## Mouse telencephalon compared with cerebellum: tissue proteome

Telencephalon (the forebrain, including cortex, hippocampus and striatum) and cerebellum were taken from mice and compared by tandem mass tag labelling. The two regions differ in their dominant neuron types: the cerebellum is packed with small granule cells and contains large Purkinje neurons, whereas the forebrain is rich in excitatory pyramidal neurons.

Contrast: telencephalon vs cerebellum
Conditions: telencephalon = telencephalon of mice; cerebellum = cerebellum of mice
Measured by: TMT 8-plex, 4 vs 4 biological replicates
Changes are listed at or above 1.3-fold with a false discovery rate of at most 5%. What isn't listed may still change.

Of 1323 proteins tested, 100 were higher and 121 lower in “telencephalon” than in “cerebellum”.

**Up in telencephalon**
Nrgn Neurogranin [P60761] [8.6x, 4/4 agree, q=0.0006]
Basp1 Brain acid soluble protein 1 [Q91XV3] [5.8x, 4/4 agree, q=0.0005]
Camk2a Calcium/calmodulin-dependent protein kinase type II subunit alpha [P11798] [4.5x, 4/4 agree, q=0.0006]
Ly6h Lymphocyte antigen 6H [Q9WUC3] [3.9x, 4/4 agree, q=0.0002]
Camkv CaM kinase-like vesicle-associated protein [Q3UHL1] [3.6x, 3/3 agree, q=0.004]
Stx1a Syntaxin-1A [O35526] [3.3x, 4/4 agree, q=0.0002]
Vamp2 Vesicle-associated membrane protein 2 [P63044] [2.9x, 4/4 agree, q=0.008]
Stmn1 Stathmin [P54227] [2.9x, 4/4 agree, q=0.02]
Cst3 Cystatin-C [P21460] [2.4x, 4/4 agree, q=0.01]
Tubb2a Tubulin beta-2A chain [Q7TMM9] [2.2x, 4/4 agree, q=0.001]
Snrpg Small nuclear ribonucleoprotein G [P62309] [2.1x, 3/3 agree, q=0.003]
Gmppa Mannose-1-phosphate guanylyltransferase regulatory subunit alpha [Q922H4] [2x, 4/4 agree, q=0.006]
Pgrmc1 Membrane-associated progesterone receptor component 1 [O55022] [2x, 4/4 agree, q=0.004]
Thy1 Thy-1 membrane glycoprotein [P01831] [1.9x, 4/4 agree, q=0.001]
Cttn Src substrate cortactin [Q60598] [1.9x, 4/4 agree, q=0.05]
Uchl1 Ubiquitin carboxyl-terminal hydrolase isozyme L1 [Q9R0P9] [1.9x, 4/4 agree, q=0.01]
Pccb Propionyl-CoA carboxylase beta chain, mitochondrial [Q99MN9] [1.9x, 4/4 agree, q=0.04]
H2ac20/Hist2h2aa1 Histone H2A type 2-C [Q64523] [1.8x, 4/4 agree, q=0.05]
Map2 Microtubule-associated protein 2 [P20357] [1.8x, 4/4 agree, q=0.004]
Slc1a2 Excitatory amino acid transporter 2 [P43006] [1.8x, 4/4 agree, q=0.002]
Fscn1 Fascin [Q61553] [1.8x, 4/4 agree, q=0.004]
Sh3bgrl3 SH3 domain-binding glutamic acid-rich-like protein 3 [Q91VW3] [1.7x, 4/4 agree, q=0.01]
Snca Alpha-synuclein [O55042] [1.7x, 4/4 agree, q=0.01]
Gnb1 Guanine nucleotide-binding protein G(I)/G(S)/G(T) subunit beta-1 [P62874] [1.7x, 4/4 agree, q=0.006]
Gap43 Neuromodulin [P06837] [1.7x, 4/4 agree, q=0.003]
Tubb5 Tubulin beta-5 chain [P99024] [1.7x, 4/4 agree, q=0.007]
Cox5b Cytochrome c oxidase subunit 5B, mitochondrial [P19536] [1.7x, 4/4 agree, q=0.006]
Syn1 Synapsin-1 [O88935] [1.7x, 4/4 agree, q=0.004]
Ces2a Pyrethroid hydrolase Ces2a [Q8QZR3] [1.6x, 4/4 agree, q=0.03]
Rps20 Small ribosomal subunit protein uS10 [P60867] [1.6x, 4/4 agree, q=0.01]
Nptn Neuroplastin [P97300] [1.6x, 3/3 agree, q=0.04]
Snx3 Sorting nexin-3 [O70492] [1.6x, 3/3 agree, q=0.04]
Psmc3 26S proteasome regulatory subunit 6A [O88685] [1.6x, 4/4 agree, q=0.009]
Septin6 Septin-6 [Q9R1T4] [1.6x, 4/4 agree, q=0.004]
Atp1b1 Sodium/potassium-transporting ATPase subunit beta-1 [P14094] [1.6x, 4/4 agree, q=0.01]
Syt1 Synaptotagmin-1 [P46096] [1.6x, 4/4 agree, q=0.007]
Pfkp ATP-dependent 6-phosphofructokinase, platelet type [Q9WUA3] [1.6x, 4/4 agree, q=0.01]
Septin9 Septin-9 [Q80UG5] [1.6x, 4/4 agree, q=0.007]
Ywhaz 14-3-3 protein zeta/delta [P63101] [1.6x, 4/4 agree, q=0.007]
Ppp3ca Protein phosphatase 3 catalytic subunit alpha [P63328] [1.6x, 4/4 agree, q=0.03]
Limd2 LIM domain-containing protein 2 [Q8BGB5] [1.6x, 4/4 agree, q=0.004]
Cbr1 Carbonyl reductase [NADPH] 1 [P48758] [1.6x, 4/4 agree, q=0.04]
Ap2a1 AP-2 complex subunit alpha-1 [P17426] [1.6x, 4/4 agree, q=0.004]
Gpx4 Phospholipid hydroperoxide glutathione peroxidase GPX4 [O70325] [1.5x, 4/4 agree, q=0.008]
Casq1 Calsequestrin-1 [O09165] [1.5x, 4/4 agree, q=0.03]
Nap1l1 Nucleosome assembly protein 1-like 1 [P28656] [1.5x, 4/4 agree, q=0.008]
Psd3 PH and SEC7 domain-containing protein 3 [Q2PFD7] [1.5x, 3/3 agree, q=0.02]
Clybl Citramalyl-CoA lyase, mitochondrial [Q8R4N0] [1.5x, 4/4 agree, q=0.02]
Tuba1b Tubulin alpha-1B chain [P05213] [1.5x, 4/4 agree, q=0.009]
Actn1 Alpha-actinin-1 [Q7TPR4] [1.5x, 4/4 agree, q=0.02]
Paics Bifunctional phosphoribosylaminoimidazole carboxylase/phosphoribosylaminoimidazole succinocarboxamide synthetase [Q9DCL9] [1.5x, 4/4 agree, q=0.01]
Atp6v0d1 V-type proton ATPase subunit d 1 [P51863] [1.5x, 4/4 agree, q=0.01]
Arpp19/Ensa cAMP-regulated phosphoprotein 19 [P56212] [1.5x, 3/3 agree, q=0.03]
Nme1 Nucleoside diphosphate kinase A [P15532] [1.5x, 4/4 agree, q=0.007]
Elob Elongin-B [P62869] [1.5x, 4/4 agree, q=0.007]
Tppp Tubulin polymerization-promoting protein [Q7TQD2] [1.5x, 4/4 agree, q=0.008]
Cox6c Cytochrome c oxidase subunit 6C [Q9CPQ1] [1.5x, 4/4 agree, q=0.04]
Ppfia3 Liprin-alpha-3 [P60469] [1.5x, 4/4 agree, q=0.009]
Crip2 Cysteine-rich protein 2 [Q9DCT8] [1.4x, 4/4 agree, q=0.01]
Napb Beta-soluble NSF attachment protein [P28663] [1.4x, 4/4 agree, q=0.01]
Pip4k2c Phosphatidylinositol 5-phosphate 4-kinase type-2 gamma [Q91XU3] [1.4x, 4/4 agree, q=0.008]
Septin3 Neuronal-specific septin-3 [Q9Z1S5] [1.4x, 4/4 agree, q=0.05]
Pfn2 Profilin-2 [Q9JJV2] [1.4x, 4/4 agree, q=0.006]
Rpl23a Large ribosomal subunit protein uL23 [P62751] [1.4x, 4/4 agree, q=0.006]
Grhpr Glyoxylate reductase/hydroxypyruvate reductase [Q91Z53] [1.4x, 4/4 agree, q=0.04]
Atp5if1 ATPase inhibitor, mitochondrial [O35143] [1.4x, 4/4 agree, q=0.05]
Gnao1 Guanine nucleotide-binding protein G(o) subunit alpha [P18872] [1.4x, 4/4 agree, q=0.02]
Pacsin1 Protein kinase C and casein kinase substrate in neurons protein 1 [Q61644] [1.4x, 4/4 agree, q=0.009]
Camk2b Calcium/calmodulin-dependent protein kinase type II subunit beta [P28652] [1.4x, 4/4 agree, q=0.01]
Sv2b Synaptic vesicle glycoprotein 2B [Q8BG39] [1.4x, 4/4 agree, q=0.01]
Dusp3 Dual specificity protein phosphatase 3 [Q9D7X3] [1.4x, 4/4 agree, q=0.008]
Ncdn Neurochondrin [Q9Z0E0] [1.4x, 4/4 agree, q=0.04]
Gnb2 Guanine nucleotide-binding protein G(I)/G(S)/G(T) subunit beta-2 [P62880] [1.4x, 4/4 agree, q=0.007]
Camk2g Calcium/calmodulin-dependent protein kinase type II subunit gamma [Q923T9] [1.4x, 4/4 agree, q=0.02]
Syn2 Synapsin-2 [Q64332] [1.4x, 4/4 agree, q=0.01]
Tmt1b Thiol S-methyltransferase TMT1B [Q9DD20] [1.4x, 4/4 agree, q=0.04]
Nsf Vesicle-fusing ATPase [P46460] [1.4x, 4/4 agree, q=0.03]
Septin5 Septin-5 [Q9Z2Q6] [1.4x, 4/4 agree, q=0.01]
Atp6v1g2 V-type proton ATPase subunit G 2 [Q9WTT4] [1.4x, 4/4 agree, q=0.01]
Rpl4 Large ribosomal subunit protein uL4 [Q9D8E6] [1.3x, 4/4 agree, q=0.01]
Rab7a Ras-related protein Rab-7a [P51150] [1.3x, 4/4 agree, q=0.03]
Glul Glutamine synthetase [P15105] [1.3x, 4/4 agree, q=0.01]
Sh3bgrl Adapter Sh3bgrl [Q9JJU8] [1.3x, 4/4 agree, q=0.01]
Atp5mk ATP synthase F(0) complex subunit k, mitochondrial [Q78IK2] [1.3x, 4/4 agree, q=0.03]
Map6 Microtubule-associated protein 6 [Q7TSJ2] [1.3x, 4/4 agree, q=0.03]
Rab18 Ras-related protein Rab-18 [P35293] [1.3x, 4/4 agree, q=0.04]
S100a8 Protein S100-A8 [P27005] [1.3x, 4/4 agree, q=0.04]
Atp6v0a1 V-type proton ATPase 116 kDa subunit a 1 [Q9Z1G4] [1.3x, 4/4 agree, q=0.02]
Tpm3 Tropomyosin alpha-3 chain [P21107] [1.3x, 4/4 agree, q=0.03]
Mccc2 Methylcrotonoyl-CoA carboxylase beta chain, mitochondrial [Q3ULD5] [1.3x, 4/4 agree, q=0.05]
Arhgdia Rho GDP-dissociation inhibitor 1 [Q99PT1] [1.3x, 4/4 agree, q=0.008]
Eef1b Elongation factor 1-beta [O70251] [1.3x, 4/4 agree, q=0.04]
Ppp2r1a Serine/threonine-protein phosphatase 2A 65 kDa regulatory subunit A alpha isoform [Q76MZ3] [1.3x, 4/4 agree, q=0.009]
Ldha L-lactate dehydrogenase A chain [P06151] [1.3x, 4/4 agree, q=0.01]
Sgta Small glutamine-rich tetratricopeptide repeat-containing protein alpha [Q8BJU0] [1.3x, 4/4 agree, q=0.02]
Dpysl2 Dihydropyrimidinase-related protein 2 [O08553] [1.3x, 4/4 agree, q=0.02]
Bin1 Myc box-dependent-interacting protein 1 [O08539] [1.3x, 4/4 agree, q=0.01]
Ap2s1 AP-2 complex subunit sigma [P62743] [1.3x, 4/4 agree, q=0.04]
Atp6v1a V-type proton ATPase catalytic subunit A [P50516] [1.3x, 4/4 agree, q=0.01]
Dnaja1 DnaJ homolog subfamily A member 1 [P63037] [1.3x, 4/4 agree, q=0.02]

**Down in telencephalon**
Homer3 Homer protein homolog 3 [Q99JP6] [7.3x, 4/4 agree, q=0.0002]
Slc1a3 Excitatory amino acid transporter 1 [P56564] [5x, 4/4 agree, q=0.0002]
Calb2 Calretinin [Q08331] [5x, 4/4 agree, q=0.0003]
Itpr1 Inositol 1,4,5-trisphosphate-gated calcium channel ITPR1 [P11881] [4.6x, 4/4 agree, q=0.0007]
Calb1 Calbindin [P12658] [4x, 4/4 agree, q=0.0002]
H2bc26/H2bu2/H2bc21 Histone H2B type 3-B [Q8CGP0] [3.8x, 4/4 agree, q=0.0009]
Myef2 Myelin expression factor 2 [Q8C854] [3.7x, 4/4 agree, q=0.004]
Psma4 Proteasome subunit alpha type-4 [Q9R1P0] [3.7x, 4/4 agree, q=0.007]
Ca8 Carbonic anhydrase-related protein [P28651] [3.3x, 4/4 agree, q=0.002]
H2ac12/H2ac15/Hist1h2af/… Histone H2A type 1-H [Q8CGP6] [3.2x, 4/4 agree, q=0.0005]
Hmgn5 High mobility group nucleosome-binding domain-containing protein 5 [Q9JL35] [2.9x, 3/3 agree, q=0.001]
Tceal3 Transcription elongation factor A protein-like 3 [Q8R0A5] [2.8x, 2/2 agree, q=0.01]
H2ax Histone H2AX [P27661] [2.8x, 4/4 agree, q=0.007]
Plp1 Myelin proteolipid protein [P60202] [2.7x, 4/4 agree, q=0.0005]
S100b Protein S100-B [P50114] [2.6x, 4/4 agree, q=0.01]
Calm3/Calm2/Calm1 Calmodulin-3 [P0DP28] [2.6x, 4/4 agree, q=0.0007]
Nefh Neurofilament heavy polypeptide [P19246] [2.6x, 4/4 agree, q=0.0005]
Ace Angiotensin-converting enzyme [P09470] [2.4x, 3/3 agree, q=0.04]
Cadm3 Cell adhesion molecule 3 [Q99N28] [2.3x, 4/4 agree, q=0.05]
Atp1b2 Sodium/potassium-transporting ATPase subunit beta-2 [P14231] [2.2x, 4/4 agree, q=0.0005]
Acsl6 Long-chain-fatty-acid--CoA ligase 6 [Q91WC3] [2.2x, 4/4 agree, q=0.0007]
Aqp4 Aquaporin-4 [P55088] [2.2x, 4/4 agree, q=0.004]
Dbi Acyl-CoA-binding protein [P31786] [2.2x, 4/4 agree, q=0.002]
H1-5 Histone H1.5 [P43276] [2.1x, 4/4 agree, q=0.004]
Hmgn2 Non-histone chromosomal protein HMG-17 [P09602] [2.1x, 4/4 agree, q=0.01]
Marcks Myristoylated alanine-rich C-kinase substrate [P26645] [2.1x, 4/4 agree, q=0.009]
H2bc3/H2bc7/Hist1h2bp/… Histone H2B type 1-B [Q64475] [2.1x, 4/4 agree, q=0.002]
H1-1 Histone H1.1 [P43275] [2.1x, 4/4 agree, q=0.01]
H1-0 Histone H1.0 [P10922] [2x, 4/4 agree, q=0.008]
Eif2s2 Eukaryotic translation initiation factor 2 subunit 2 [Q99L45] [2x, 4/4 agree, q=0.001]
Rbm3 RNA-binding protein 3 [O89086] [2x, 4/4 agree, q=0.003]
Mtx2 Metaxin-2 [O88441] [1.9x, 4/4 agree, q=0.006]
Hdgf Hepatoma-derived growth factor [P51859] [1.9x, 4/4 agree, q=0.008]
Nefl Neurofilament light polypeptide [P08551] [1.9x, 4/4 agree, q=0.004]
Slc4a4 Electrogenic sodium bicarbonate cotransporter 1 [O88343] [1.8x, 4/4 agree, q=0.004]
Cplx1 Complexin-1 [P63040] [1.8x, 4/4 agree, q=0.006]
H1-3 Histone H1.3 [P43277] [1.8x, 4/4 agree, q=0.02]
Bcap31 B-cell receptor-associated protein 31 [Q61335] [1.8x, 4/4 agree, q=0.004]
Syt2 Synaptotagmin-2 [P46097] [1.8x, 4/4 agree, q=0.007]
Nono Non-POU domain-containing octamer-binding protein [Q99K48] [1.8x, 4/4 agree, q=0.004]
Mt1 Metallothionein-1 [P02802] [1.8x, 4/4 agree, q=0.006]
H1-4 Histone H1.4 [P43274] [1.8x, 4/4 agree, q=0.01]
Plvap Plasmalemma vesicle-associated protein [Q91VC4] [1.7x, 2/2 agree, q=0.02]
Hnrnpa0 Heterogeneous nuclear ribonucleoprotein A0 [Q9CX86] [1.7x, 4/4 agree, q=0.003]
Atp1a2 Sodium/potassium-transporting ATPase subunit alpha-2 [Q6PIE5] [1.7x, 4/4 agree, q=0.004]
Mbp Myelin basic protein [P04370] [1.7x, 4/4 agree, q=0.02]
Fkbp4 Peptidyl-prolyl cis-trans isomerase FKBP4 [P30416] [1.7x, 4/4 agree, q=0.05]
Vps4b Vacuolar protein sorting-associated protein 4B [P46467] [1.7x, 4/4 agree, q=0.01]
Nudc Nuclear migration protein nudC [O35685] [1.7x, 4/4 agree, q=0.02]
Septin4 Septin-4 [P28661] [1.7x, 4/4 agree, q=0.004]
Lamb1 Laminin subunit beta-1 [P02469] [1.7x, 4/4 agree, q=0.01]
Dars1 Aspartate--tRNA ligase, cytoplasmic [Q922B2] [1.6x, 4/4 agree, q=0.02]
Snrpd2 Small nuclear ribonucleoprotein Sm D2 [P62317] [1.6x, 3/3 agree, q=0.04]
Srsf3 Serine/arginine-rich splicing factor 3 [P84104] [1.6x, 4/4 agree, q=0.01]
Cdc37 Hsp90 co-chaperone Cdc37 [Q61081] [1.6x, 4/4 agree, q=0.02]
Tomm70 Mitochondrial import receptor subunit TOM70 [Q9CZW5] [1.6x, 4/4 agree, q=0.04]
Fus RNA-binding protein FUS [P56959] [1.6x, 4/4 agree, q=0.02]
Apeh Acylamino-acid-releasing enzyme [Q8R146] [1.6x, 4/4 agree, q=0.008]
Ech1 Delta(3,5)-Delta(2,4)-dienoyl-CoA isomerase, mitochondrial [O35459] [1.6x, 4/4 agree, q=0.03]
Arl3 ADP-ribosylation factor-like protein 3 [Q9WUL7] [1.5x, 4/4 agree, q=0.003]
Bcas1 Breast carcinoma-amplified sequence 1 homolog [Q80YN3] [1.5x, 3/3 agree, q=0.04]
Fis1 Mitochondrial fission 1 protein [Q9CQ92] [1.5x, 4/4 agree, q=0.03]
Psip1 PC4 and SFRS1-interacting protein [Q99JF8] [1.5x, 3/3 agree, q=0.04]
Hmgb1 High mobility group protein B1 [P63158] [1.5x, 4/4 agree, q=0.007]
Acad11 Acyl-CoA dehydrogenase family member 11 [Q80XL6] [1.5x, 4/4 agree, q=0.02]
Hp1bp3 Heterochromatin protein 1-binding protein 3 [Q3TEA8] [1.5x, 4/4 agree, q=0.03]
Asrgl1 Isoaspartyl peptidase/L-asparaginase [Q8C0M9] [1.5x, 4/4 agree, q=0.005]
Hmga1 High mobility group protein HMG-I/HMG-Y [P17095] [1.5x, 4/4 agree, q=0.04]
Hnrnpk Heterogeneous nuclear ribonucleoprotein K [P61979] [1.5x, 4/4 agree, q=0.01]
H1-2 Histone H1.2 [P15864] [1.5x, 4/4 agree, q=0.04]
Pvalb Parvalbumin alpha [P32848] [1.5x, 4/4 agree, q=0.04]
Hnrnpm Heterogeneous nuclear ribonucleoprotein M [Q9D0E1] [1.5x, 4/4 agree, q=0.02]
Ddb1 DNA damage-binding protein 1 [Q3U1J4] [1.5x, 4/4 agree, q=0.008]
Ina Alpha-internexin [P46660] [1.5x, 4/4 agree, q=0.01]
Rcsd1 CapZ-interacting protein [Q3UZA1] [1.5x, 4/4 agree, q=0.01]
Tardbp TAR DNA-binding protein 43 [Q921F2] [1.5x, 4/4 agree, q=0.03]
Ddt D-dopachrome decarboxylase [O35215] [1.5x, 4/4 agree, q=0.02]
Serpinb1a/Serpinb1c/Serpinb1b Leukocyte elastase inhibitor A [Q9D154] [1.5x, 4/4 agree, q=0.05]
Slc25a5 ADP/ATP translocase 2 [P51881] [1.4x, 4/4 agree, q=0.01]
Hspg2 Basement membrane-specific heparan sulfate proteoglycan core protein [Q05793] [1.4x, 4/4 agree, q=0.04]
Chchd3 MICOS complex subunit Mic19 [Q9CRB9] [1.4x, 4/4 agree, q=0.01]
Rps14 Small ribosomal subunit protein uS11 [P62264] [1.4x, 4/4 agree, q=0.008]
Gpm6a Neuronal membrane glycoprotein M6-a [P35802] [1.4x, 4/4 agree, q=0.01]
Rbmxl1/Rbmx RNA binding motif protein, X-linked-like-1 [Q91VM5] [1.4x, 4/4 agree, q=0.004]
Hibch 3-hydroxyisobutyryl-CoA hydrolase, mitochondrial [Q8QZS1] [1.4x, 4/4 agree, q=0.02]
Hmgn1 Non-histone chromosomal protein HMG-14 [P18608] [1.4x, 3/3 agree, q=0.02]
Lrrc59 Leucine-rich repeat-containing protein 59 [Q922Q8] [1.4x, 4/4 agree, q=0.01]
Thrap3 Thyroid hormone receptor-associated protein 3 [Q569Z6] [1.4x, 4/4 agree, q=0.01]
Gpd1 Glycerol-3-phosphate dehydrogenase [NAD(+)], cytoplasmic [P13707] [1.4x, 4/4 agree, q=0.01]
Tsn Translin [Q62348] [1.4x, 4/4 agree, q=0.005]
Vim Vimentin [P20152] [1.4x, 4/4 agree, q=0.007]
Prkar1a cAMP-dependent protein kinase type I-alpha regulatory subunit [Q9DBC7] [1.4x, 4/4 agree, q=0.04]
U2af1/U2af1l4 Splicing factor U2AF 35 kDa subunit [Q9D883] [1.4x, 4/4 agree, q=0.03]
Cplx2 Complexin-2 [P84086] [1.4x, 4/4 agree, q=0.008]
H6pd GDH/6PGL endoplasmic bifunctional protein [Q8CFX1] [1.4x, 4/4 agree, q=0.02]
Ckap5 Cytoskeleton-associated protein 5 [A2AGT5] [1.4x, 4/4 agree, q=0.01]
Hnrnpa2b1 Heterogeneous nuclear ribonucleoproteins A2/B1 [O88569] [1.4x, 4/4 agree, q=0.007]
Cyp2f2 Cytochrome P450 2F2 [P33267] [1.4x, 4/4 agree, q=0.05]
Slc25a4 ADP/ATP translocase 1 [P48962] [1.4x, 4/4 agree, q=0.006]
Numa1 Nuclear mitotic apparatus protein 1 [E9Q7G0] [1.4x, 4/4 agree, q=0.04]
Atp6v1g1 V-type proton ATPase subunit G 1 [Q9CR51] [1.4x, 4/4 agree, q=0.02]
Rpl9 Large ribosomal subunit protein uL6 [P51410] [1.4x, 4/4 agree, q=0.02]
Snx5 Sorting nexin-5 [Q9D8U8] [1.4x, 4/4 agree, q=0.03]
Atad3a ATPase family AAA domain-containing protein 3A [Q925I1] [1.3x, 4/4 agree, q=0.01]
Lmnb1 Lamin-B1 [P14733] [1.3x, 4/4 agree, q=0.04]
Rps27a Ubiquitin-ribosomal protein eS31 fusion protein [P62983] [1.3x, 4/4 agree, q=0.01]
Aldoc Fructose-bisphosphate aldolase C [P05063] [1.3x, 4/4 agree, q=0.04]
Fahd1 Oxaloacetate tautomerase FAHD1, mitochondrial [Q8R0F8] [1.3x, 4/4 agree, q=0.02]
Adsl Adenylosuccinate lyase [P54822] [1.3x, 4/4 agree, q=0.02]
Acad10 Acyl-CoA dehydrogenase family member 10 [Q8K370] [1.3x, 4/4 agree, q=0.02]
Ptma Prothymosin alpha [P26350] [1.3x, 4/4 agree, q=0.01]
Mtarc2 Mitochondrial amidoxime reducing component 2 [Q922Q1] [1.3x, 4/4 agree, q=0.01]
Csad Cysteine sulfinic acid decarboxylase [Q9DBE0] [1.3x, 4/4 agree, q=0.04]
Atp2b2 Plasma membrane calcium-transporting ATPase 2 [Q9R0K7] [1.3x, 4/4 agree, q=0.01]
Pcnp PEST proteolytic signal-containing nuclear protein [Q6P8I4] [1.3x, 4/4 agree, q=0.05]
Sec61b Protein transport protein Sec61 subunit beta [Q9CQS8] [1.3x, 4/4 agree, q=0.02]
Ywhaq 14-3-3 protein theta [P68254] [1.3x, 4/4 agree, q=0.01]
Anxa5 Annexin A5 [P48036] [1.3x, 4/4 agree, q=0.01]
Rida 2-iminobutanoate/2-iminopropanoate deaminase [P52760] [1.3x, 4/4 agree, q=0.03]
Hsd17b8 (3R)-3-hydroxyacyl-CoA dehydrogenase [P50171] [1.3x, 4/4 agree, q=0.01]
Gltp Glycolipid transfer protein [Q9JL62] [1.3x, 4/4 agree, q=0.04]

Neurogranin and CaMKII alpha, hallmarks of forebrain excitatory neurons, are higher in telencephalon. The cerebellum shows more calbindin, ITPR1, carbonic anhydrase-related protein and Homer3, all characteristic of Purkinje cells, and calretinin, found in cerebellar granule and unipolar brush cells. Many histones and HMG proteins are also higher in cerebellum, in line with its very dense layer of granule cell nuclei.